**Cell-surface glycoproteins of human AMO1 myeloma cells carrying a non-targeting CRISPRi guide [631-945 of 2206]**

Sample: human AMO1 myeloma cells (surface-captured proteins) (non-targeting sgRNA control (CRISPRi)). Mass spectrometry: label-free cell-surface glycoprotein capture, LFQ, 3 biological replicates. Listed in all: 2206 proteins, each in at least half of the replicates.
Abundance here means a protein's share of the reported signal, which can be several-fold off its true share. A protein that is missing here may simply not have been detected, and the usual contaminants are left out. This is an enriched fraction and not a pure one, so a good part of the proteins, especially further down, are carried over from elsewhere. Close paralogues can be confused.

Symbol,Description,Amount (ppm),Detected in,Annotated in
MAT2A,S-adenosylmethionine synthase isoform type-2,200,3/3,
EHD1,EH domain-containing protein 1,200,3/3,recycling endosome membrane and early endosome membrane
HDAC1,Histone deacetylase 1,200,3/3,nucleus
BUB3,Mitotic checkpoint protein BUB3,200,3/3,nucleus and chromosome
TSFM,"Elongation factor Ts, mitochondrial",200,3/3,mitochondrion
CDC42,Cell division control protein 42 homolog,200,3/3,cell membrane and cytoplasm
ATP6V0A1,V-type proton ATPase 116 kDa subunit a 1,200,3/3,cytoplasmic vesicle and clathrin-coated vesicle membrane
SMC2,Structural maintenance of chromosomes protein 2,190,3/3,nucleus and cytoplasm
PDCD11,Protein RRP5 homolog,190,3/3,nucleus and nucleolus
RAB2A,Ras-related protein Rab-2A,190,3/3,endoplasmic reticulum and melanosome
C1QBP,"Complement component 1 Q subcomponent-binding protein, mitochondrial",190,3/3,mitochondrion and nucleus
AP1M1,AP-1 complex subunit mu-1,190,3/3,Golgi and cytoplasmic vesicle
GOLM1,Golgi membrane protein 1,190,3/3,Golgi
SSB,Lupus La protein,190,3/3,nucleus
SLC44A1,Choline transporter-like protein 1,190,3/3,cell membrane and mitochondrion
AASDHPPT,L-aminoadipate-semialdehyde dehydrogenase-phosphopantetheinyl transferase,190,3/3,cytoplasm and cytosol
DIP2B,Disco-interacting protein 2 homolog B,190,3/3,cell projection and dendrite
AHSA1,Activator of 90 kDa heat shock protein ATPase homolog 1,190,3/3,cytoplasm and cytosol
SLC6A9,Sodium- and chloride-dependent glycine transporter 1,190,3/3,cell membrane
GYPC,Glycophorin-C,190,3/3,cell membrane
GLG1,Golgi apparatus protein 1,190,3/3,Golgi and cytoplasm
HP1BP3,Heterochromatin protein 1-binding protein 3,190,3/3,nucleus and chromosome
SUCLG2,"Succinate--CoA ligase [GDP-forming] subunit beta, mitochondrial",190,3/3,mitochondrion
TNFRSF10A,Tumor necrosis factor receptor superfamily member 10A,190,3/3,cell membrane and membrane raft
RPA1,Replication protein A 70 kDa DNA-binding subunit,180,3/3,nucleus and pml body
CDK1,Cyclin-dependent kinase 1,180,3/3,nucleus and cytoplasm
PSMD12,26S proteasome non-ATPase regulatory subunit 12,180,3/3,
COX6A1,"Cytochrome c oxidase subunit 6A1, mitochondrial",180,3/3,mitochondrion
PSMC1,26S proteasome regulatory subunit 4,180,3/3,cytoplasm and nucleus
SEC63,Translocation protein SEC63 homolog,180,3/3,endoplasmic reticulum
LDHB,L-lactate dehydrogenase B chain,180,3/3,cytoplasm and mitochondrion
SLC43A1,Large neutral amino acids transporter small subunit 3,180,3/3,cell membrane and apical cell membrane
TM9SF4,Transmembrane 9 superfamily member 4,180,3/3,membrane and Golgi
NAA50,N-alpha-acetyltransferase 50,180,3/3,cytoplasm and nucleus
TARDBP,TAR DNA-binding protein 43,180,3/3,nucleus and cytoplasm
BAZ1B,Tyrosine-protein kinase BAZ1B,180,3/3,nucleus
THRAP3,Thyroid hormone receptor-associated protein 3,180,3/3,nucleus and nucleoplasm
EIF2S2,Eukaryotic translation initiation factor 2 subunit 2,180,3/3,cytoplasm and cytosol
NUMA1,Nuclear mitotic apparatus protein 1,180,3/3,nucleus and nucleoplasm
SRSF11,Serine/arginine-rich splicing factor 11,180,3/3,nucleus
CLUH,Clustered mitochondria protein homolog,180,3/3,cytoplasm and cytoplasmic granule
TRMT10C,tRNA methyltransferase 10 homolog C,180,3/3,mitochondrion
RTCB,RNA-splicing ligase RtcB homolog,180,3/3,nucleus and cytoplasm
SRP68,Signal recognition particle subunit SRP68,180,3/3,cytoplasm and nucleus
BTN2A1,Butyrophilin subfamily 2 member A1,180,3/3,membrane
EIF4G1,Eukaryotic translation initiation factor 4 gamma 1,180,3/3,cytoplasm and nucleus
PFAS,Phosphoribosylformylglycinamidine synthase,180,3/3,cytoplasm
SLC19A1,Reduced folate transporter,180,3/3,cell membrane and apical cell membrane
TRIM25,E3 ubiquitin/ISG15 ligase TRIM25,180,3/3,cytoplasm and stress granule
KHSRP,Far upstream element-binding protein 2,180,3/3,nucleus and cytoplasm
EIF5B,Eukaryotic translation initiation factor 5B,170,3/3,cytoplasm
LUC7L2,Putative RNA-binding protein Luc7-like 2,170,3/3,nucleus and nucleoplasm
HNRNPF,Heterogeneous nuclear ribonucleoprotein F,170,3/3,nucleus and nucleoplasm
SMARCA4,SWI/SNF-related matrix-associated actin-dependent regulator of chromatin subfamily A member 4,170,3/3,nucleus
UPF1,Regulator of nonsense transcripts 1,170,3/3,cytoplasm and p-body
NDUFV1,"NADH dehydrogenase [ubiquinone] flavoprotein 1, mitochondrial",170,3/3,mitochondrion
ADAM22,Disintegrin and metalloproteinase domain-containing protein 22,170,3/3,cell membrane and cell projection
PSMC3,26S proteasome regulatory subunit 6A,170,3/3,cytoplasm and nucleus
FBLL1,RNA 2'-O-methyltransferase FBLL1,170,3/3,nucleus and nucleolus
RBM14,RNA-binding protein 14,170,3/3,nucleus and nucleolus
HNRNPH3,Heterogeneous nuclear ribonucleoprotein H3,170,3/3,nucleus
LRRC59,Leucine-rich repeat-containing protein 59,170,3/3,microsome membrane and endoplasmic reticulum
RCC1,Regulator of chromosome condensation,170,3/3,nucleus and chromosome
ECE1,Endothelin-converting enzyme 1,170,3/3,cell membrane
NHERF1,Na(+)/H(+) exchange regulatory cofactor NHE-RF1,170,3/3,cytoplasm and apical cell membrane
AP2B1,AP-2 complex subunit beta,170,3/3,cell membrane and membrane
ANXA7,Annexin A7,170,3/3,
TCOF1,Treacle protein,170,3/3,nucleus and nucleolus
ATP1A3,Sodium/potassium-transporting ATPase subunit alpha-3,160,3/3,cell membrane
RANBP2,E3 SUMO-protein ligase RanBP2,160,3/3,nucleus and nuclear pore complex
UCHL1,Ubiquitin carboxyl-terminal hydrolase isozyme L1,160,3/3,cytoplasm and endoplasmic reticulum
TOMM40,Mitochondrial import receptor subunit TOM40 homolog,160,3/3,mitochondrion
TOP2B,DNA topoisomerase 2-beta,160,3/3,nucleus and nucleolus
RECQL,ATP-dependent DNA helicase Q1,160,3/3,nucleus
SDHA,"Succinate dehydrogenase [ubiquinone] flavoprotein subunit, mitochondrial",160,3/3,mitochondrion
IDH3A,"Isocitrate dehydrogenase [NAD] subunit alpha, mitochondrial",160,3/3,mitochondrion
TPM3,Tropomyosin alpha-3 chain,160,3/3,cytoplasm and cytoskeleton
NSDHL,"Sterol-4-alpha-carboxylate 3-dehydrogenase, decarboxylating",160,3/3,endoplasmic reticulum and lipid droplet
PUM3,Pumilio homolog 3,160,3/3,nucleus and nucleolus
SF3A3,Splicing factor 3A subunit 3,160,3/3,nucleus
OGDH,2-oxoglutarate dehydrogenase complex component E1,160,3/3,mitochondrion and nucleus
FAF2,FAS-associated factor 2,160,3/3,cytoplasm and lipid droplet
COPB2,Coatomer subunit beta',160,3/3,cytoplasm and cytosol
ALDH9A1,4-trimethylaminobutyraldehyde dehydrogenase,160,3/3,cytoplasm and cytosol
P4HA1,Prolyl 4-hydroxylase subunit alpha-1,160,3/3,endoplasmic reticulum
GPC6,Glypican-6,160,3/3,cell membrane and secreted
RPLP1,Large ribosomal subunit protein P1,160,3/3,
ATP13A1,Endoplasmic reticulum transmembrane helix translocase,160,3/3,endoplasmic reticulum
HACD3,Very-long-chain (3R)-3-hydroxyacyl-CoA dehydratase 3,160,3/3,endoplasmic reticulum
ECHS1,"Enoyl-CoA hydratase, mitochondrial",160,3/3,mitochondrion
LGALS1,Galectin-1,160,3/3,secreted and extracellular space
TMEM33,Transmembrane protein 33,160,3/3,endoplasmic reticulum and melanosome
COPE,Coatomer subunit epsilon,150,3/3,cytoplasm and Golgi
WARS1,"Tryptophan--tRNA ligase, cytoplasmic",150,3/3,cytoplasm
GMPS,GMP synthase [glutamine-hydrolyzing],150,3/3,cytoplasm and cytosol
RPS15,Small ribosomal subunit protein uS19,150,3/3,cytoplasm
AIFM1,"Apoptosis-inducing factor 1, mitochondrial",150,3/3,mitochondrion and cytoplasm
EIF3M,Eukaryotic translation initiation factor 3 subunit M,150,3/3,cytoplasm
DRG1,Developmentally-regulated GTP-binding protein 1,150,3/3,nucleus and cytoplasm
PSMD14,26S proteasome non-ATPase regulatory subunit 14,150,3/3,
FAM234A,Protein FAM234A,150,3/3,membrane
RPS6,Small ribosomal subunit protein eS6,150,3/3,cytoplasm and nucleus
SF3A2,Splicing factor 3A subunit 2,150,3/3,nucleus
SF3B2,Splicing factor 3B subunit 2,150,3/3,nucleus
CORO7,Coronin-7,150,3/3,Golgi and cytoplasmic vesicle
CD59,CD59 glycoprotein,150,3/3,cell membrane and secreted
CYC1,"Cytochrome c1, heme protein, mitochondrial",150,3/3,mitochondrion
GNAI3,Guanine nucleotide-binding protein G(i) subunit alpha-3,150,3/3,cytoplasm and cell membrane
RPS27L,Ribosomal protein eS27-like,150,3/3,
EIF3G,Eukaryotic translation initiation factor 3 subunit G,150,3/3,cytoplasm and nucleus
UBA5,Ubiquitin-like modifier-activating enzyme 5,150,3/3,cytoplasm and nucleus
SART3,"Spliceosome associated factor 3, U4/U6 recycling protein",150,3/3,nucleus and nucleoplasm
SNU13,NHP2-like protein 1,140,3/3,nucleus and nucleolus
CLPX,"ATP-dependent clpX-like chaperone, mitochondrial",140,3/3,mitochondrion
DDX18,ATP-dependent RNA helicase DDX18,140,3/3,nucleus and nucleolus
PRPSAP2,Phosphoribosyl pyrophosphate synthase-associated protein 2,140,3/3,
TARS2,"Threonine--tRNA ligase, mitochondrial",140,3/3,mitochondrion
PSMC6,26S proteasome regulatory subunit 10B,140,3/3,cytoplasm and nucleus
IFNAR1,Interferon alpha/beta receptor 1,140,3/3,cell membrane and late endosome
DLST,"Dihydrolipoyllysine-residue succinyltransferase component of 2-oxoglutarate dehydrogenase complex, mitochondrial",140,3/3,mitochondrion and nucleus
HUWE1,E3 ubiquitin-protein ligase HUWE1,140,3/3,cytoplasm and nucleus
SDF4,45 kDa calcium-binding protein,140,3/3,Golgi and cytoplasm
CD46,Membrane cofactor protein,140,3/3,cytoplasmic vesicle and secretory vesicle
ABCE1,ATP-binding cassette sub-family E member 1,140,3/3,cytoplasm and mitochondrion
SEC11C,Signal peptidase complex catalytic subunit SEC11C,140,3/3,endoplasmic reticulum
PCYOX1,Prenylcysteine oxidase 1,140,3/3,lysosome
OAT,"Ornithine aminotransferase, mitochondrial",140,3/3,mitochondrion
SLC9A1,Sodium/hydrogen exchanger 1,140,3/3,cell membrane and basolateral cell membrane
NAA15,"N-alpha-acetyltransferase 15, NatA auxiliary subunit",140,3/3,cytoplasm and nucleus
DERL1,Derlin-1,140,3/3,endoplasmic reticulum
TMT1A,Thiol S-methyltransferase TMT1A,140,3/3,lipid droplet and endoplasmic reticulum
DDX19B,ATP-dependent RNA helicase DDX19B,130,3/3,cytoplasm and nucleus
SRRM1,Serine/arginine repetitive matrix protein 1,130,3/3,nucleus
MYL6,Myosin light polypeptide 6,130,3/3,
CTPS1,CTP synthase 1,130,3/3,cytoplasm and cytosol
GOLM2,Protein GOLM2,130,3/3,membrane
USO1,General vesicular transport factor p115,130,3/3,cytoplasm and cytosol
DDX24,ATP-dependent RNA helicase DDX24,130,3/3,cytoplasm and nucleus
DDX3X/DDX3Y,ATP-dependent RNA helicase DDX3X,130,3/3,cell membrane and nucleus
PRDX2,Peroxiredoxin-2,130,3/3,cytoplasm
SNRPA,U1 small nuclear ribonucleoprotein A,130,3/3,nucleus
ACADVL,"Very long-chain specific acyl-CoA dehydrogenase, mitochondrial",130,3/3,mitochondrion
GPR89B/GPR89A,Golgi pH regulator B,130,3/3,Golgi
GNAS,Guanine nucleotide-binding protein G(s) subunit alpha isoforms short,130,3/3,cell membrane
SRRM2,Serine/arginine repetitive matrix protein 2,130,3/3,nucleus
TMEM237,Transmembrane protein 237,130,3/3,membrane and cell projection
ASNS,Asparagine synthetase [glutamine-hydrolyzing],130,3/3,
SAR1A,Small COPII coat GTPase SAR1A,130,3/3,endoplasmic reticulum and Golgi
PRPF6,Pre-mRNA-processing factor 6,130,3/3,nucleus and nucleoplasm
STAT1,Signal transducer and activator of transcription 1-alpha/beta,130,3/3,cytoplasm and nucleus
RAB1A,Ras-related protein Rab-1A,130,3/3,Golgi and endoplasmic reticulum
ACSS1,"Acetyl-coenzyme A synthetase 2-like, mitochondrial",130,3/3,mitochondrion
RIOX2,Ribosomal oxygenase 2,130,3/3,nucleus and nucleolus
PRDX4,Peroxiredoxin-4,130,3/3,cytoplasm and endoplasmic reticulum
NUDC,Nuclear migration protein nudC,130,3/3,cytoplasm and cytoskeleton
MAP2K1,Dual specificity mitogen-activated protein kinase kinase 1,130,3/3,cytoplasm and cytoskeleton
NIP7,60S ribosome subunit biogenesis protein NIP7 homolog,130,3/3,nucleus and nucleolus
NUP93,Nuclear pore complex protein Nup93,130,3/3,nucleus and nuclear pore complex
MAGT1,Dolichyl-diphosphooligosaccharide--protein glycosyltransferase subunit MAGT1,130,3/3,cell membrane and endoplasmic reticulum
HLA-E,"HLA class I histocompatibility antigen, alpha chain E",130,3/3,cell membrane and Golgi
PLXNC1,Plexin-C1,130,3/3,membrane
CXADR,Coxsackievirus and adenovirus receptor,130,3/3,cell membrane and basolateral cell membrane
PSMA5,Proteasome subunit alpha type-5,130,3/3,cytoplasm and nucleus
TKFC,Triokinase/FMN cyclase,130,3/3,
TNPO1,Transportin-1,130,3/3,cytoplasm and nucleus
AP3B1,AP-3 complex subunit beta-1,130,3/3,cytoplasmic vesicle and clathrin-coated vesicle membrane
PSMD8,26S proteasome non-ATPase regulatory subunit 8,130,3/3,
CKAP5,Cytoskeleton-associated protein 5,130,3/3,cytoplasm and cytoskeleton
SURF4,Surfeit locus protein 4,130,3/3,endoplasmic reticulum and Golgi
CLN6,Ceroid-lipofuscinosis neuronal protein 6,130,3/3,endoplasmic reticulum
PFKL,"ATP-dependent 6-phosphofructokinase, liver type",120,3/3,cytoplasm
MAP2K2,Dual specificity mitogen-activated protein kinase kinase 2,120,3/3,cytoplasm and membrane
FLOT2,Flotillin-2,120,3/3,cell membrane and membrane
RPL37A,Large ribosomal subunit protein eL43,120,3/3,cytoplasm
POLDIP2,Polymerase delta-interacting protein 2,120,3/3,mitochondrion and nucleus
TSPAN14,Tetraspanin-14,120,3/3,cell membrane
DAP3,Small ribosomal subunit protein mS29,120,3/3,mitochondrion
EPB41,Protein 4.1,120,3/3,cytoplasm and cytoskeleton
PDS5B,Sister chromatid cohesion protein PDS5 homolog B,120,3/3,nucleus
ACADM,"Medium-chain specific acyl-CoA dehydrogenase, mitochondrial",120,3/3,mitochondrion
TMC8,Transmembrane channel-like protein 8,120,3/3,endoplasmic reticulum and Golgi
SRRT,Serrate RNA effector molecule homolog,120,3/3,nucleus and nucleoplasm
FDXR,"NADPH:adrenodoxin oxidoreductase, mitochondrial",120,3/3,mitochondrion
PYCR1,"Pyrroline-5-carboxylate reductase 1, mitochondrial",120,3/3,mitochondrion
DDX46,Probable ATP-dependent RNA helicase DDX46,120,3/3,nucleus and cajal body
CYB5R3,NADH-cytochrome b5 reductase 3,120,3/3,endoplasmic reticulum and mitochondrion
DPYSL2,Dihydropyrimidinase-related protein 2,120,3/3,cytoplasm and cytosol
MLEC,Malectin,120,3/3,endoplasmic reticulum
PDIA5,Protein disulfide-isomerase A5,120,3/3,endoplasmic reticulum
HNRNPAB,Heterogeneous nuclear ribonucleoprotein A/B,120,3/3,nucleus and cytoplasm
SLC39A14,Metal cation symporter ZIP14,120,3/3,cell membrane and apical cell membrane
UQCRFS1/UQCRFS1P1,"Cytochrome b-c1 complex subunit Rieske, mitochondrial",120,3/3,mitochondrion
QSOX2,Sulfhydryl oxidase 2,120,3/3,membrane and secreted
YWHAB,14-3-3 protein beta/alpha,120,3/3,cytoplasm and melanosome
ACOT7,Cytosolic acyl coenzyme A thioester hydrolase,120,3/3,cytoplasm and cytosol
SON,Protein SON,120,3/3,nucleus
TIMM50,Mitochondrial import inner membrane translocase subunit TIM50,120,3/3,mitochondrion and nucleus
SSR3,Translocon-associated protein subunit gamma,120,3/3,endoplasmic reticulum
RPL36,Large ribosomal subunit protein eL36,120,3/3,cytoplasm and cytosol
PIGS,GPI-anchor transamidase component PIGS,120,3/3,endoplasmic reticulum
ABCF1,ATP-binding cassette sub-family F member 1,120,3/3,cytoplasm and nucleus
ATP2A3,Sarcoplasmic/endoplasmic reticulum calcium ATPase 3,120,3/3,nucleus and endoplasmic reticulum
ATP11C,Phospholipid-transporting ATPase IG,120,3/3,cell membrane and endoplasmic reticulum
EIF3D,Eukaryotic translation initiation factor 3 subunit D,110,3/3,cytoplasm
ANKH,Mineralization regulator ANKH,110,3/3,cell membrane
GALNT2,Polypeptide N-acetylgalactosaminyltransferase 2,110,3/3,Golgi and secreted
CNP,"2',3'-cyclic-nucleotide 3'-phosphodiesterase",110,3/3,membrane and melanosome
SACM1L,Phosphatidylinositol-3-phosphatase SAC1,110,3/3,endoplasmic reticulum and Golgi
EIF4E,Eukaryotic translation initiation factor 4E,110,3/3,cytoplasm and p-body
TXNL1,Thioredoxin-like protein 1,110,3/3,cytoplasm and nucleus
SLC25A4,ADP/ATP translocase 1,110,3/3,mitochondrion and membrane
RPS25,Small ribosomal subunit protein eS25,110,3/3,cytoplasm
SLC16A3,Monocarboxylate transporter 4,110,3/3,cell membrane and basolateral cell membrane
ATP7A,Copper-transporting ATPase 1,110,3/3,Golgi and cell membrane
DIAPH1,Protein diaphanous homolog 1,110,3/3,cell membrane and cell projection
SUPT5H,Transcription elongation factor SPT5,110,3/3,nucleus
NCBP1,Nuclear cap-binding protein subunit 1,110,3/3,nucleus and cytoplasm
TM9SF2,Transmembrane 9 superfamily member 2,110,3/3,endosome membrane and Golgi
EML4,Echinoderm microtubule-associated protein-like 4,110,3/3,cytoplasm and cytoskeleton
CD99,CD99 antigen,110,3/3,membrane
SEC23B,Protein transport protein Sec23B,110,3/3,cytoplasmic vesicle and copii-coated vesicle membrane
FLOT1,Flotillin-1,110,3/3,cell membrane and endosome
SRSF6,Serine/arginine-rich splicing factor 6,110,3/3,nucleus
DNM1L,Dynamin-1-like protein,110,3/3,cytoplasm and cytosol
TMPO,"Lamina-associated polypeptide 2, isoform alpha",110,3/3,nucleus and chromosome
GFM1,"Elongation factor G, mitochondrial",110,3/3,mitochondrion
CPT1A,"Carnitine O-palmitoyltransferase 1, liver isoform",110,3/3,mitochondrion
UCHL5,Ubiquitin carboxyl-terminal hydrolase isozyme L5,110,3/3,cytoplasm and nucleus
SLIRP,"SRA stem-loop-interacting RNA-binding protein, mitochondrial",110,3/3,mitochondrion and nucleus
SIRPA/SIRPB1,Tyrosine-protein phosphatase non-receptor type substrate 1,110,3/3,membrane
NAT10,RNA cytidine acetyltransferase,110,3/3,nucleus and nucleolus
ATP5PD,"ATP synthase peripheral stalk subunit d, mitochondrial",110,3/3,mitochondrion
FAM3C,Protein FAM3C,110,3/3,secreted and cytoplasmic vesicle
RAB8A,Ras-related protein Rab-8A,110,3/3,cell membrane and Golgi
MYO1G,Unconventional myosin-Ig,110,3/3,cell membrane and cell projection
LDLR,Low-density lipoprotein receptor,110,3/3,cell membrane and membrane
ACSF3,"Malonate--CoA ligase ACSF3, mitochondrial",110,3/3,mitochondrion
CUL4A,Cullin-4A,110,3/3,
DDX42,ATP-dependent RNA helicase DDX42,110,3/3,cytoplasm and nucleus
CAP1,Adenylyl cyclase-associated protein 1,110,3/3,cell membrane
KPNA3,Importin subunit alpha-4,110,3/3,cytoplasm and nucleus
LMNB2,Lamin-B2,110,3/3,nucleus
PSPC1,Paraspeckle component 1,110,3/3,nucleus and nucleolus
SEMA4B,Semaphorin-4B,110,3/3,membrane
ARHGDIB,Rho GDP-dissociation inhibitor 2,110,3/3,cytoplasm and cytosol
IGF1R,Insulin-like growth factor 1 receptor,100,3/3,cell membrane
ATP6AP1,V-type proton ATPase subunit S1,100,3/3,endoplasmic reticulum and cytoplasmic vesicle
ALDH1B1,"Aldehyde dehydrogenase X, mitochondrial",100,3/3,mitochondrion
COPZ1,Coatomer subunit zeta-1,100,3/3,cytoplasm and Golgi
USP10,Ubiquitin carboxyl-terminal hydrolase 10,100,3/3,cytoplasm and nucleus
ELOC,Elongin-C,100,3/3,nucleus
TAP1,Antigen peptide transporter 1,100,3/3,endoplasmic reticulum
RPS10/RPS10P5,Small ribosomal subunit protein eS10,100,3/3,cytoplasm and nucleus
CYBA,Cytochrome b-245 light chain,100,3/3,cell membrane
OSBP,Oxysterol-binding protein 1,100,3/3,cytoplasm and cytosol
ILKAP,Integrin-linked kinase-associated serine/threonine phosphatase 2C,100,3/3,cytoplasm
CNNM4,Metal transporter CNNM4,100,3/3,cell membrane
MFAP3/MFAP3L,Microfibril-associated glycoprotein 3,100,3/3,cell membrane
ACAD9,"Complex I assembly factor ACAD9, mitochondrial",100,3/3,mitochondrion
AP2A1,AP-2 complex subunit alpha-1,100,3/3,cell membrane and membrane
CPNE3,Copine-3,100,3/3,nucleus and cytoplasm
LAP3,Cytosol aminopeptidase,100,3/3,cytoplasm
HS2ST1,Heparan sulfate 2-O-sulfotransferase 1,100,3/3,Golgi
NDUFS3,"NADH dehydrogenase [ubiquinone] iron-sulfur protein 3, mitochondrial",100,3/3,mitochondrion
NDUFA9,"NADH dehydrogenase [ubiquinone] 1 alpha subcomplex subunit 9, mitochondrial",100,3/3,mitochondrion
RAC1/RAC3,Ras-related C3 botulinum toxin substrate 1,100,3/3,cell membrane and melanosome
H1-5,Histone H1.5,100,3/3,nucleus and chromosome
RPS24,Small ribosomal subunit protein eS24,100,3/3,cytoplasm and nucleus
GAR1,H/ACA ribonucleoprotein complex subunit 1,100,3/3,nucleus and nucleolus
CXCR4,C-X-C chemokine receptor type 4,100,3/3,cell membrane and cell junction
NAP1L1,Nucleosome assembly protein 1-like 1,99,3/3,nucleus and melanosome
ACP2,Lysosomal acid phosphatase,99,3/3,lysosome
SARS1,"Serine--tRNA ligase, cytoplasmic",99,3/3,cytoplasm and nucleus
AIMP2,Aminoacyl tRNA synthase complex-interacting multifunctional protein 2,98,3/3,cytoplasm and cytosol
DIS3,Exosome complex exonuclease RRP44,98,3/3,cytoplasm and nucleus
PALS2,Protein PALS2,98,3/3,membrane
HCFC1,Host cell factor 1,98,3/3,cytoplasm and nucleus
FLII,Protein flightless-1 homolog,98,3/3,nucleus and cytoplasm
ENO2,Gamma-enolase,98,3/3,cytoplasm and cell membrane
ABCF2,ATP-binding cassette sub-family F member 2,97,3/3,
UBR4,E3 ubiquitin-protein ligase UBR4,97,3/3,cytoplasm and cytoskeleton
AP3D1,AP-3 complex subunit delta-1,97,3/3,cytoplasm and Golgi
DHRS2,"Dehydrogenase/reductase SDR family member 2, mitochondrial",97,3/3,mitochondrion and nucleus
STEAP3,Metalloreductase STEAP3,97,3/3,endosome membrane
TAGLN2,Transgelin-2,97,3/3,
CUL3,Cullin-3,96,3/3,nucleus and Golgi
PRPF19,Pre-mRNA-processing factor 19,96,3/3,nucleus and nucleoplasm
CHID1,Chitinase domain-containing protein 1,96,3/3,secreted and lysosome
SNRPG/SNRPGP15,Small nuclear ribonucleoprotein G,96,3/3,cytoplasm and cytosol
DDX6,Probable ATP-dependent RNA helicase DDX6,96,3/3,cytoplasm and p-body
FXR1,RNA-binding protein FXR1,95,3/3,cytoplasm and cytoplasmic ribonucleoprotein granule
TAPBP,Tapasin,95,3/3,endoplasmic reticulum
CPSF1,Cleavage and polyadenylation specificity factor subunit 1,95,3/3,nucleus and nucleoplasm
POLR2B,DNA-directed RNA polymerase II subunit RPB2,95,3/3,nucleus
SLC20A2,Sodium-dependent phosphate transporter 2,95,3/3,cell membrane and apical cell membrane
NDUFA13,NADH dehydrogenase [ubiquinone] 1 alpha subcomplex subunit 13,94,3/3,mitochondrion and nucleus
SYPL1,Synaptophysin-like protein 1,94,3/3,cytoplasmic vesicle membrane and melanosome
PSMA7,Proteasome subunit alpha type-7,94,3/3,cytoplasm and nucleus
GEMIN5,Gem-associated protein 5,94,3/3,nucleus and nucleoplasm
COX5B,"Cytochrome c oxidase subunit 5B, mitochondrial",94,3/3,mitochondrion
SLC35B2,Adenosine 3'-phospho 5'-phosphosulfate transporter 1,94,3/3,Golgi
NIPSNAP1,Protein NipSnap homolog 1,94,3/3,mitochondrion
STRBP,Spermatid perinuclear RNA-binding protein,94,3/3,cytoplasm
MSH6,DNA mismatch repair protein Msh6,93,3/3,nucleus and chromosome
CEBPZ,CCAAT/enhancer-binding protein zeta,93,3/3,nucleus
IL10RB,Interleukin-10 receptor subunit beta,93,3/3,membrane
TMX2,Thioredoxin-related transmembrane protein 2,92,3/3,endoplasmic reticulum and mitochondrion
NUDT21,Cleavage and polyadenylation specificity factor subunit 5,92,3/3,nucleus and cytoplasm
PIGT,GPI-anchor transamidase component PIGT,92,3/3,endoplasmic reticulum
KPNA2,Importin subunit alpha-1,92,3/3,cytoplasm and nucleus
TUBGCP2,Gamma-tubulin complex component 2,92,2/3,cytoplasm and cytoskeleton
ATP11B,Phospholipid-transporting ATPase IF,92,3/3,recycling endosome membrane and early endosome
SAMM50,Sorting and assembly machinery component 50 homolog,91,3/3,mitochondrion and cytoplasm
SEC24C,Protein transport protein Sec24C,91,3/3,cytoplasmic vesicle and copii-coated vesicle membrane
SRSF3,Serine/arginine-rich splicing factor 3,91,3/3,nucleus and cytoplasm